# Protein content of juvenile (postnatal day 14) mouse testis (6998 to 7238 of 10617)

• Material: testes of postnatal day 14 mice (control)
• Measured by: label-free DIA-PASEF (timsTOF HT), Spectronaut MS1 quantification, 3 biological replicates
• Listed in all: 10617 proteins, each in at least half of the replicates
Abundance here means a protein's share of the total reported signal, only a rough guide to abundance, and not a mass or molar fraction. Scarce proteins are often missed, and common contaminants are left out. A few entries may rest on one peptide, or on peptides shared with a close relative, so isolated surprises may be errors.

gene	accession	amount (ppm)
Mrs2	Q5NCE8	16
Synpo	E9Q3E2	16
Plekhg1	A0A5F8MPP0	16
Phf23	Q8BSN5	16
Telo2	Q9DC40	16
D030056L22Rik	Q8VCE4	16
Naa20	P61600	16
Pomgnt2	Q8BW41	16
Atp2b3	A2ALL9	16
Senp1	P59110	16
Mastl	Q8C0P0	16
Ccdc174	Q3U155	16
Znf865	Q3U3I9	16
Rbl1	Q64701	16
1700011M02Rik	B1AX35	16
Tmem115	Q9WUH1	16
Armc3	A2AU72	16
Dusp6	Q9DBB1	16
Cyb5r4	Q3TDX8	16
Ajuba	Q91XC0	16
Tlk1	Q8C0V0	16
Evi5	P97366	16
Apoc4	Q61268	16
Gpatch8	A2A6A1	16
Atxn3	Q9CVD2	16
Med8	Q9D7W5	16
Ctso	Q8BM88	16
Brms1	Q99N20	16
Ndufb1	P0DN34	16
Sltm	Q8CH25	16
Eepd1	Q3TGW2	16
Itgam	P05555	16
Adgra3	Q7TT36	16
Sun1	Q9D666	16
Cpeb2	Q812E0	16
Ncam1	A0A0A6YY47	16
Tmub1	Q9JMG3	16
Nxf2	Q4ZGD8	16
Nsrp1	Q5NCR9	16
Ip6k1	Q6PD10	16
Nthl1	O35980	16
Pex19	Q8VCI5	16
Ces1d	Q8VCT4	16
Znf787	Q8BIF9	16
Tafazzin	Q91WF0	16
Ddrgk1	Q80WW9	16
Fbxw2	Q60584	16
Slc25a30	Q9CR58	16
Fgl2	P12804	16
Ddx56	Q9D0R4	16
Nol4l	Q3UH85	16
Stat2	Q9QXJ2	16
Actr8	Q8R2S9	16
Cytip	Q91VY6	16
Mamld1	P0C6A2	16
Csnk1g3	Q8C4X2	16
Q9CRW3	Q9CRW3	16
Fthl17c	A2AHC6	16
Itga5	P11688	16
Ttc8	Q8VD72	16
Fam98c	E9PYD1	16
Padi2	Q08642	16
Nckap5l	Q6GQX2	16
Mpzl2	O70255	16
Rspry1	Q8BVR6	16
Sec11c	Q9D8V7	16
Tex10	Q3URQ0	16
Lyve1	Q8BHC0	16
Ferry3	Q91YN0	16
Tes	Q3ULB1	16
Cyp2d22	Q9JKY7	16
Cmtm3	Q99LJ5	16
Ppcdc	Q8BZB2	16
Atg9a	Q68FE2	16
Rad54b	Q6PFE3	16
Fcn1	O70165	16
Trim41	Q5NCC3	16
Stk16	O88697	16
Igkv5-39	A0A075B5M7	16
Slfn5	Q8CBA2	16
Lacc1	Q8BZT9	16
Edem2	Q8BJT9	16
Hgfac	Q9R098	16
Klhl7	Q8BUL5	16
Lrch3	Q8BVU0	16
Ighv2-2	A0A075B5P8	16
Bcorl1	A2AQH4	16
Amot	Q8VHG2	16
Isg20l2	Q3U1G5	16
Poc5	Q9DBS8	16
Fbxo28	Q8BIG4	16
Serinc3	Q9QZI9	16
Chd2	E9PZM4	16
Slx9	P58468	16
Knl1	Q66JQ7	16
Dcaf5	Q80T85	16
Golga7	Q91W53	16
Slit3	Q9WVB4	16
Osbpl3	D3YTT6	16
Ing3	Q8VEK6	16
Dctd	Q8K2D6	16
Cir1	Q9DA19	16
S1pr2	P52592	16
Mlxipl	Q99MZ3	16
Zc3h13	A0A2I3BPQ5	16
Zmynd10	Q99ML0	16
Snrk	Q8VDU5	16
Orm1	Q60590	16
Ikbkg	O88522	16
Lyz2	P08905	16
Msh3	A0A087WQ16	16
Pde2a	Q922S4	16
Znf32	Q80V23	16
Dcxr	Q91X52	16
Xlr4c	Q3TKR2	16
Tbc1d7	Q9D0K0	16
Comp	Q9R0G6	16
Elp6	Q8BK75	16
Dusp28	Q8BTR5	16
Pomp	Q9CQT5	16
Pir	Q9D711	16
Il3ra	P26952	16
Fastkd5	Q7TMV3	16
Znf655	Q9CZP3	16
Ctdsp1	P58466	16
Fgd1	P52734	16
Mob1a	Q921Y0	16
Rnaseh1	O70338	16
Nfkbib	Q60778	16
Qpct	Q9CYK2	16
Tmem53	Q9D0Z3	15
Zfand2b	Q91X58	15
Alkbh3	Q8K1E6	15
Mtatp6	P00848	15
Zmym3	Q9JLM4	15
Ap5s1	A2ANC6	15
Cyria	Q8BHZ0	15
Fbxw8	Q8BIA4	15
Scn10a/Scn5a	Q6QIY3	15
Uhrf2	Q7TMI3	15
Mzt1	Q8BUR9	15
Nectin3	Q9JLB9	15
Phc2	Q9QWH1	15
Sox3	P53784	15
Rps6ka6	A2CEE5	15
Vkorc1	Q9CRC0	15
Ccdc180	F6QNN0	15
Resf1	Q5DTW7	15
Lrch2	Q3UMG5	15
Dnajc28	Q8VCE1	15
Dkk3	Q9QUN9	15
Wdr20	Q3UWE6	15
Gpn2	Q8VEJ1	15
Ebag9	Q9D0V7	15
Abhd2	Q9QXM0	15
Slc4a2	A0A0R4J101	15
Uqcc1	Q9CWU6	15
Rxrb	P28704	15
Siah1a	P61092	15
Laptm4a	Q60961	15
Gsdma2/Gsdma3/Gsdma	Q32M21	15
Snapc3	Q9D2C9	15
Rnasel	Q05921	15
Pik3r3	Q64143	15
Tspyl2	Q7TQI8	15
Foxo3	Q9WVH4	15
Mtnd1	P03888	15
Ccnd1	P25322	15
Irag1	Q9WUX5	15
Mboat7	Q8CHK3	15
Tbc1d20	Q9D9I4	15
Rcsd1	Q3UZA1	15
Zc3h8	Q9JJ48	15
Ric8b	Q80XE1	15
1110065P20Rik	V9GXF1	15
Igkv9-124	A0A075B5K2	15
Cemip2	Q5FWI3	15
Upf3b	Q3ULL6	15
Klhl12	Q8BZM0	15
Cdk14	O35495	15
Rgs10	Q9CQE5	15
Bnc2	Q8BMQ3	15
Ints10	Q8K2A7	15
Opa3	A0A0U1RPB1	15
Mki67	E9PVX6	15
Tmem255a	Q8BHW5	15
Rdh10	Q8VCH7	15
Plekhh3	Q8VCE9	15
Med15	Q924H2	15
Ice1	E9Q286	15
Zcrb1	Q9CZ96	15
Nprl2	Q9WUE4	15
Rdh13	Q8CEE7	15
Gtpbp2	Q3UJK4	15
Pcp4l1	Q6W8Q3	15
Shfl	Q8CAK3	15
Tfb1m	Q8JZM0	15
Slc26a2	Q62273	15
Tbc1d22b	Q80VE5	15
Zbtb39	Q6PDK0	15
Gbp9	Q8BTS3	15
Map6	Q7TSJ2	15
Pdlim2	Q8R1G6	15
Lgals7	Q9CRB1	15
Tubb4a	Q9D6F9	15
Zmiz1	Q6P1E1	15
Gemin8	B1AVP5	15
Ing2	Q9ESK4	15
Dbil5	O09035	15
Tapbp	Q9R233	15
Fabp7	P51880	15
Dipk2a	Q3USZ8	15
Gpc1	Q9QZF2	15
Zbtb11	G5E8B9	15
Dph5	Q9CWQ0	15
Psd3	Q2PFD7	15
Afg1l	Q3V384	15
Ipo11	Q8K2V6	15
Cspp1	B2RX88	15
P01668	P01668	15
Glb1l	Q8VC60	15
Cd180	Q62192	15
Lmf1	Q3U3R4	15
Rbm44	Q3V089	15
Cdh17	Q9R100	15
Dync2i2	Q5U4F6	15
Scara3	Q8C850	15
Gucy1a2	F8VQK3	15
Myo7b	Q99MZ6	15
Brsk1	Q5RJI5	15
Ica1	P97411	15
Gzf1	Q4VBD9	15
Timm17a	Q9Z0V8	15
Atg4a	Q8C9S8	15
Mrpl18	Q9CQL5	15
Sugp2	Q8CH09	15
Timm8a1	Q9WVA2	15
Cdkal1	Q91WE6	15
Tctn2	Q2MV57	15
Ctu1	Q99J10	15
Coprs	Q9CQ13	15